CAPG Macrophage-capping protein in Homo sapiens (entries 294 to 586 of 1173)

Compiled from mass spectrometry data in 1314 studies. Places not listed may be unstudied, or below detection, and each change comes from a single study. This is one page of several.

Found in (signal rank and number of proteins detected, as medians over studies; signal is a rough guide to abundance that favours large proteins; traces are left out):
* alveoli; no. 350 of 1400 (1 study)
* femoral artery; no. 560 of 3600 (1 study)
* BEAS-2B cells; no. 470 of 2500 (3 studies, 300 to 600)
* H4 neuroglioma cells; no. 550 of 3500 (1 study)
* enteroids; no. 750 of 6300 (1 study)
* drain fluid; no. 360 of 1500 (1 study)
* glioblastoma; no. 540 of 3200 (7 studies, 200 to 3700)
* HBEC3-KT cells; no. 650 of 4600 (1 study)
* surgical drain fluid; no. 400 of 1700 (1 study)
* epiretinal membrane; no. 330 of 1200 (1 study)
* distal colon; no. 380 of 1600 (1 study)
* SK-MEL-2 cells; no. 790 of 6600 (1 study)
* QH cells; no. 580 of 3500 (1 study)
* Calu-3 cells; no. 850 of 7400 (2 studies, 440 to 1200)
* PANC-1 and stellate cell co-culture; no. 460 of 2200 (1 study)
* blood serum; no. 360 of 1300 (1 study)
* outer annulus fibrosus; no. 380 of 1500 (1 study)
* KM12SM cells; no. 820 of 6700 (1 study)
* MIA PaCa-2 cells; no. 710 of 5100 (13 studies, middle half 550 to 990)
* H1792 cells; no. 540 of 2900 (1 study)
* carotid atherosclerotic plaque; no. 550 of 3000 (2 studies, 320 to 780)
* proximal colon; no. 400 of 1600 (1 study)
* NCI-H1650 cells; no. 580 of 3300 (1 study)
* colon goblet cells; no. 830 of 6800 (1 study)
* MKN45 cells; no. 500 of 2400 (1 study)
* SCC61 cells; no. 580 of 3300 (1 study)
* endothelial colony forming cells; no. 930 of 8300 (1 study)
* SUIT-2.028 cells; no. 430 of 1700 (1 study)
* SEM cells; no. 920 of 8100 (1 study)
* HT-29 cells; no. 860 of 7100 (6 studies, 300 to 1200)
* glioblastoma tumor; no. 580 of 3100 (1 study)
* dermal interstitial fluid; no. 370 of 1300 (1 study)
* prostate; no. 520 of 2500 (4 studies, 290 to 1200)
* DKFZ-BT66 cells; no. 790 of 5700 (1 study)
* umbilical cord blood; no. 490 of 2200 (1 study)
* acute myeloid leukemia cells; no. 690 of 4300 (1 study)
* ME-1 cells; no. 800 of 5800 (1 study)
* pericytes (Homo sapiens with Severe acute respiratory syndrome coronavirus 2); no. 850 of 6500 (1 study)
* LS1034 cells; no. 940 of 7900 (1 study)
* Hs68 cells; no. 360 of 1200 (1 study)
* mesangial cells; no. 880 of 6800 (1 study)
* HaCaT cells; no. 510 of 2300 (10 studies, middle half 360 to 610)
* nucleus pulposus; no. 310 of 830 (1 study)
* meningioma; no. 430 of 1600 (2 studies, 210 to 640)
* regulatory T cells; no. 600 of 3100 (1 study)
* wound fluid; no. 300 of 750 (1 study)
* iPSC-derived endothelial cells; no. 890 of 6700 (1 study)
* hematopoietic stem cells; no. 640 of 3500 (1 study)
* vertebra; no. 830 of 5700 (1 study)
* KM12C cells; no. 900 of 6800 (1 study)
* SiHa cells (Homo sapiens with Human papillomavirus type 16); no. 690 of 3900 (1 study)
* P12-ICHIKAWA cells; no. 640 of 3300 (1 study)
* memory T cells; no. 820 of 5500 (1 study)
* MDA-MB-231-LM2 cells; no. 830 of 5600 (1 study)
* olfactory bulb; no. 610 of 3000 (2 studies, 590 to 630)
* hESC-derived organoids; no. 950 of 7200 (1 study)
* PNT1A cells; no. 820 of 5300 (1 study)
* HMy2.C1R cells; no. 990 of 7700 (1 study)
* AC16 cells; no. 900 of 6500 (2 studies, 840 to 960)
* colon organoids; no. 650 of 3300 (3 studies, 220 to 1100)
* lung microvascular endothelial cells; no. 760 of 4600 (1 study)
* sural nerve; no. 350 of 920 (1 study)
* kidney stone; no. 230 of 400 (1 study)
* 143B cells; no. 770 of 4500 (1 study)
* A375 cells; no. 880 of 5900 (14 studies, middle half 540 to 1300)
* HCT116 cells; no. 820 of 5100 (34 studies, middle half 670 to 1200)
* abdominal aorta; no. 280 of 600 (1 study)
* amniotic fluid cells; no. 480 of 1800 (3 studies, 450 to 700)
* dermal lymphatic endothelial cells; no. 790 of 4600 (1 study)
* adipocytes; no. 710 of 3700 (2 studies, 640 to 770)
* nasal mucosa; no. 570 of 2400 (2 studies, 410 to 730)
* conventional CD4+ T cells; no. 640 of 3000 (1 study)
* CD4+ T cells; no. 840 of 5200 (4 studies, 170 to 3900)
* vestibular schwannoma; no. 270 of 530 (1 study)
* colorectal cancer organoids; no. 920 of 6200 (3 studies, 500 to 1500)
* Ewing sarcoma xenograft tumors (Homo sapiens with Mus musculus); no. 880 of 5600 (1 study)
* liver spheroids; no. 910 of 5900 (1 study)
* high-grade glioma; no. 700 of 3500 (2 studies, 620 to 780)
* testis; no. 750 of 3900 (2 studies, 720 to 780)
* SNU-387 cells; no. 950 of 6300 (2 studies, 550 to 1400)
* inner limiting membrane; no. 310 of 670 (1 study)
* exocrine pancreas; no. 920 of 5800 (2 studies)
* pericytes (Homo sapiens with Human immunodeficiency virus 1 with Severe acute respiratory syndrome coronavirus 2); no. 970 of 6500 (1 study)
* bone marrow stromal cells; no. 640 of 2800 (2 studies, 410 to 880)
* PLB-985 cells; no. 930 of 5900 (1 study)
* iPSC-derived myoblasts; no. 920 of 5700 (1 study)
* subcutaneous adipose tissue; no. 680 of 3100 (4 studies, 390 to 1300)
* RMG-1 cells; no. 610 of 2500 (1 study)
* astrocytes; no. 770 of 4000 (3 studies, 550 to 1300)
* MOLT-4 cells; no. 910 of 5600 (2 studies, 470 to 1300)
* OE33 cells; no. 830 of 4600 (2 studies, 610 to 1000)
* DU145 cells; no. 970 of 6200 (2 studies, 760 to 1200)
* testicular peritubular cells; no. 620 of 2600 (2 studies, 570 to 680)
* HL-60 cells; no. 840 of 4600 (6 studies, 350 to 1600)
* Huh7 cells; no. 1000 of 7000 (10 studies, middle half 700 to 1400)
* HK-2 cells (Homo sapiens with Severe acute respiratory syndrome coronavirus 2); no. 820 of 4300 (1 study)
* mesenchymal stem cells; no. 990 of 6300 (3 studies, 820 to 1000)
* SUIT-2 cells; no. 600 of 2300 (2 studies, 500 to 700)
* SNU-C5 cells (Homo sapiens with Escherichia coli); no. 1200 of 9100 (1 study)
* transplanted colon organoids; no. 860 of 4700 (1 study)
* brown adipocytes; no. 700 of 3100 (1 study)
* dental pulp stem cells; no. 830 of 4400 (1 study)
* bladder cancer cell lines; no. 880 of 4900 (1 study)
* urothelial tumor cells; no. 770 of 3700 (1 study)
* HPAC cells; no. 620 of 2400 (3 studies, 500 to 1400)
* H292 cells; no. 520 of 1700 (1 study)
* nasal epithelium ALI culture (Homo sapiens with Severe acute respiratory syndrome coronavirus 2); no. 830 of 4300 (1 study)
* jejunal mucosa; no. 1000 of 6400 (1 study)
* NCM460 cells; no. 470 of 1300 (1 study)
* NCH82 cells; no. 650 of 2600 (1 study)
* CaOV3 cells; no. 910 of 5000 (1 study)
* proximal tubular epithelial cells; no. 1000 of 6400 (1 study)
* craniopharyngioma; no. 770 of 3600 (1 study)
* GAMG cells; no. 1100 of 7000 (2 studies)
* urothelial tumoroids; no. 800 of 3800 (1 study)
* olfactory mucosa; no. 750 of 3300 (1 study)
* MDA-MB-436 cells; no. 520 of 1600 (1 study)
* SNU-C5 cells; no. 1200 of 8000 (1 study)
* nasal epithelium ALI culture; no. 860 of 4300 (1 study)
* HUVEC; no. 1000 of 6300 (6 studies, 500 to 1800)
* JHOC-5 cells; no. 1100 of 6900 (2 studies, 1000 to 1100)
* trophoblast stem cells; no. 950 of 5200 (2 studies, 710 to 1200)
* mammary gland; no. 410 of 950 (1 study)
* CuFi-5 cells; no. 800 of 3700 (1 study)
* HK-2 cells; no. 910 of 4600 (2 studies, 360 to 1500)
* bone marrow mesenchymal progenitor cells; no. 790 of 3500 (1 study)
* vitreous humor; no. 320 of 560 (1 study)
* anus; no. 680 of 2600 (1 study)
* RD cells; no. 1200 of 7700 (2 studies, 290 to 2100)
* dorsolateral prefrontal cortex; no. 730 of 2800 (1 study)
* HFFF-TERT fibroblasts; no. 1100 of 6900 (2 studies, 1100 to 1200)
* meibomian gland carcinoma cells; no. 840 of 3800 (1 study)
* terminal ileum; no. 540 of 1500 (1 study)
* CD8+ T cells; no. 670 of 2400 (4 studies, 40 to 840)
* T24 cells; no. 910 of 4400 (4 studies, 500 to 1400)
* hepatocyte-like cells; no. 790 of 3300 (1 study)
* BeWo b30 cells; no. 880 of 4000 (1 study)
* bone marrow plasma cells; no. 980 of 4900 (2 studies, 440 to 1500)
* visceral adipose tissue; no. 670 of 2300 (3 studies, 550 to 1200)
* RT-112 cells; no. 710 of 2600 (2 studies, 340 to 1100)
* coronary artery; no. 420 of 880 (1 study)
* bone marrow stromal stem cells; no. 850 of 3700 (1 study)
* skin dermal-epidermal junction; no. 430 of 920 (1 study)
* cancer cell lines; no. 1100 of 6600 (1 study)
* gastric tumor stroma; no. 560 of 1500 (1 study)
* brainstem; no. 900 of 4000 (1 study)
* astrocytes (Homo sapiens with Severe acute respiratory syndrome coronavirus 2); no. 1100 of 5600 (1 study)
* MRC-5 cells; no. 850 of 3500 (3 studies, 690 to 2400)
* HFFF-TERT fibroblasts (Homo sapiens with Vaccinia virus); no. 1200 of 6900 (2 studies, 1100 to 1300)
* patient-derived tumoroids; no. 1200 of 6600 (1 study)
* Hs 766T cells; no. 710 of 2400 (2 studies, 660 to 760)
* 2102Ep cells; no. 820 of 3200 (1 study)
* lung endothelial cells; no. 1300 of 8500 (1 study)
* substantia nigra; no. 1000 of 4800 (3 studies, 810 to 2700)
* uterosacral ligament; no. 430 of 870 (1 study)
* A375R cells; no. 1100 of 5600 (1 study)
* choroid plexus organoids; no. 1200 of 6300 (1 study)
* small airway; no. 750 of 2600 (1 study)
* jejunal enteroids; no. 1200 of 6700 (1 study)
* AC16 cells (Homo sapiens with Severe acute respiratory syndrome coronavirus 2); no. 970 of 4400 (1 study)
* hippocampus; no. 960 of 4200 (3 studies, 740 to 2100)
* iPSC-derived astrocytes; no. 1200 of 6800 (4 studies, 370 to 2000)
* activated CD4+ T cells; no. 880 of 3400 (1 study)
* HFFF2 cells; no. 1200 of 6700 (1 study)
* NT2 cells; no. 1200 of 6100 (2 studies, 910 to 1400)
* A431 cells; no. 1200 of 6200 (4 studies, 140 to 2900)
* internal thoracic artery endothelial cells; no. 830 of 3000 (1 study)
* HMC3 cells; no. 1400 of 8100 (2 studies, 1300 to 1500)
* brain endothelial cells; no. 1400 of 8500 (1 study)
* pericytes; no. 1200 of 6500 (1 study)
* seminal plasma; no. 420 of 780 (1 study)
* fibroblasts (Homo sapiens with human cytomegalovirus); no. 1200 of 6600 (1 study)
* SCC-25 cells; no. 870 of 3300 (1 study)
* UM-UC-3 cells; no. 980 of 4100 (2 studies, 640 to 1300)
* CD3+ T cells; no. 850 of 3100 (1 study)
* astrocytes (Homo sapiens with Human immunodeficiency virus 1 with Severe acute respiratory syndrome coronavirus 2); no. 1200 of 5600 (1 study)
* kidney endothelial cells; no. 1400 of 8500 (1 study)
* pancreas; no. 940 of 3600 (6 studies, 320 to 1400)
* prefrontal cortex; no. 1100 of 5100 (2 studies, 350 to 1900)
* OVCAR-3 cells; no. 1200 of 6000 (2 studies, 1000 to 1400)
* stem cell-derived islets; no. 1100 of 4700 (1 study)
* pancreatic ductal adenocarcinoma cells; no. 600 of 1400 (1 study)
* SCaBER cells; no. 1200 of 5400 (1 study)
* SW480 cells; no. 1300 of 6700 (8 studies, middle half 1000 to 1800)
* HFFF-TERT fibroblasts (Homo sapiens with human cytomegalovirus); no. 1200 of 5800 (1 study)
* decidua; no. 700 of 1900 (1 study)
* urine; no. 740 of 2100 (6 studies, 320 to 1600)
* pelvis; no. 1200 of 5400 (1 study)
* HFF-1 cells; no. 1100 of 4700 (4 studies, 670 to 1200)
* dental plaque (microbial community with Homo sapiens); no. 810 of 2500 (1 study)
* air-liquid interface bronchial epithelial cultures (Homo sapiens with Rhinovirus C); no. 720 of 1900 (1 study)
* hepatic progenitor cells; no. 950 of 3400 (1 study)
* NCI-H292 cells; no. 740 of 2000 (1 study)
* A549 cells (Homo sapiens with Influenza A virus); no. 1400 of 7100 (4 studies, 650 to 3400)
* HT-1080 cells; no. 1200 of 5000 (5 studies, 270 to 5200)
* SW480 and SW620 cells; no. 1000 of 3700 (1 study)
* RKO cells; no. 1200 of 5200 (9 studies, middle half 990 to 1400)
* intervertebral disc (Homo sapiens with Mycobacterium tuberculosis); no. 620 of 1400 (1 study)
* NP/inner annulus fibrosus; no. 530 of 990 (1 study)
* white matter; no. 1000 of 3600 (3 studies, 330 to 1800)
* myospheres; no. 840 of 2500 (1 study)
* HFE cells; no. 690 of 1700 (1 study)
* seminal vesicle; no. 720 of 1800 (1 study)
* skeletal muscle myotubes; no. 990 of 3400 (2 studies, 940 to 1000)
* occipital artery; no. 1100 of 4200 (1 study)
* ovarian clear cell carcinoma cells; no. 1300 of 6100 (1 study)
* glomeruli; no. 1100 of 3800 (2 studies, 1000 to 1100)
* sperm; no. 990 of 3300 (8 studies, middle half 810 to 1200)
* fibroblasts; no. 1300 of 5700 (6 studies, 540 to 3300)
* inner annulus fibrosus; no. 540 of 970 (1 study)
* medulla oblongata; no. 930 of 2900 (1 study)
* 1BR3-hTERT cells; no. 1500 of 7400 (1 study)
* muscle-tendon tissue; no. 950 of 3000 (1 study)
* H1944 cells; no. 900 of 2700 (1 study)
* blood outgrowth endothelial cells; no. 1600 of 8300 (1 study)
* kidney organoids; no. 1100 of 3800 (2 studies, 620 to 1500)
* lentoid bodies; no. 1600 of 8700 (1 study)
* lymphoblastoid cells; no. 1100 of 3600 (2 studies, 890 to 1200)
* retina; no. 1100 of 4100 (2 studies, 840 to 1400)
* cervical squamous cell carcinoma cells; no. 1400 of 6300 (1 study)
* dental pulp; no. 520 of 870 (1 study)
* pluripotent stem cells; no. 1300 of 5600 (1 study)
* T47D cells; no. 1200 of 4800 (7 studies, 640 to 2200)
* KM12L4a cells; no. 1300 of 5600 (1 study)
* LPS141 cells; no. 1600 of 8200 (1 study)
* bone marrow mesenchymal stromal cells; no. 1200 of 4800 (2 studies, 840 to 1600)
* umbilical vein endothelial cells; no. 1100 of 4100 (6 studies, 310 to 2100)
* myotubes; no. 1100 of 3700 (2 studies, 780 to 1400)
* aqueous humor; no. 640 of 1300 (2 studies, 340 to 930)
* blood; no. 550 of 950 (1 study)
* CHME3 cells; no. 1100 of 3800 (1 study)
* intervertebral disc; no. 670 of 1400 (1 study)
* SGBS preadipocytes; no. 920 of 2600 (1 study)
* liver endothelial cells; no. 1700 of 8400 (1 study)
* PC-3 and PC-3M cells; no. 930 of 2600 (1 study)
* endometrial stromal cells; no. 650 of 1300 (1 study)
* A549 cells; no. 1400 of 6200 (30 studies, middle half 1300 to 1800)
* BT40 cells; no. 1300 of 4600 (1 study)
* brain microvascular endothelial cells; no. 1300 of 4900 (5 studies, 1100 to 1500)
* SQ20B cells; no. 1000 of 3200 (1 study)
* HLE-B3 cells; no. 1300 of 4600 (1 study)
* HFE145 cells; no. 910 of 2400 (1 study)
* iPSC-derived cardiomyocyte differentiation culture; no. 1200 of 4400 (1 study)
* naive T cells; no. 1400 of 5400 (1 study)
* LM2 cells; no. 1600 of 7400 (1 study)
* C-28/I2 cells; no. 1200 of 3800 (1 study)
* A431/CCKBR cells; no. 1100 of 3500 (1 study)
* aortic smooth muscle cells; no. 1400 of 5300 (1 study)
* tubulointerstitium; no. 680 of 1300 (1 study)
* HFF-1 cells (Homo sapiens with Monkeypox virus); no. 1100 of 3000 (1 study)
* C1R cells; no. 910 of 2200 (1 study)
* PEO1 cells; no. 1500 of 6300 (1 study)
* premotor cortex; no. 1200 of 3700 (1 study)
* KGN cells; no. 1200 of 4100 (3 studies, 1100 to 1300)
* AMO-1 cells; no. 1400 of 5300 (1 study)
* HFFF-TERT fibroblasts (Homo sapiens with Human betaherpesvirus 5); no. 1600 of 7000 (2 studies, 1200 to 2000)
* stem cell-derived cardiomyocyte aggregates; no. 1200 of 4000 (1 study)
* KM12 cells; no. 1500 of 5500 (2 studies, 1300 to 1600)
* ventricular zone; no. 1000 of 2600 (1 study)
* ChiPS4 cells; no. 1200 of 3900 (1 study)
* brain; no. 1300 of 4500 (4 studies, 1000 to 1800)
* Huh7 cells (Homo sapiens with Severe acute respiratory syndrome coronavirus 2); no. 1300 of 4200 (1 study)
* A549 cells (Homo sapiens with Human adenovirus C serotype 5); no. 1500 of 5600 (1 study)
* giant cell tumor of bone cells; no. 1700 of 7000 (1 study)
* HFF-1 cells (Homo sapiens with Human betaherpesvirus 5); no. 1400 of 5100 (1 study)
* temporal artery; no. 1300 of 4200 (1 study)
* SD-1 cells; no. 1500 of 5700 (1 study)
* HFFF2 cells (Homo sapiens with Human betaherpesvirus 5); no. 1700 of 6800 (1 study)
* SW620 cells; no. 1700 of 6700 (4 studies, 1100 to 2500)
* LS180 cells; no. 2200 of 11000 (1 study)
* pancreatic neuroendocrine neoplasm; no. 1700 of 7000 (1 study)
* intestine; no. 1000 of 2400 (2 studies, 800 to 1200)
* OECM-1 cells; no. 1700 of 6700 (1 study)
* appendix; no. 940 of 2000 (1 study)
* MCF-7 cells; no. 1600 of 5600 (22 studies, middle half 1100 to 2700)
* trophectoderm stem cells; no. 1100 of 3000 (1 study)
* endothelial cells; no. 1400 of 4300 (1 study)
* osteosarcoma cells; no. 1800 of 7100 (1 study)
* induced pluripotent stem cells; no. 1800 of 7300 (18 studies, middle half 1300 to 2500)
* Huh7 cells (Homo sapiens with MERS coronavirus); no. 1700 of 6900 (1 study)
* teratoma; no. 1200 of 3400 (1 study)
* cardiac endothelial cells; no. 1900 of 8400 (1 study)
* Patu-T cells; no. 1100 of 2800 (1 study)
* Huh7 cells (Homo sapiens with Zika virus); no. 910 of 1800 (1 study)
* EA.hy926 cells; no. 1900 of 7900 (2 studies, 1800 to 2000)
* Huh7 cells (Homo sapiens with Poliovirus); no. 910 of 1800 (1 study)
* frontal cortex; no. 1300 of 3700 (5 studies, 890 to 1500)
* lens; no. 670 of 980 (1 study)
* ERα-CALUX cells; no. 1500 of 4700 (1 study)
* A673 cells; no. 1700 of 5900 (2 studies, 1100 to 2200)
* ileal surface epithelium; no. 710 of 1100 (1 study)
* MDA-MB-435 cells; no. 980 of 2000 (1 study)
* 3D intestinal model (Homo sapiens with Entamoeba histolytica); no. 770 of 1200 (1 study)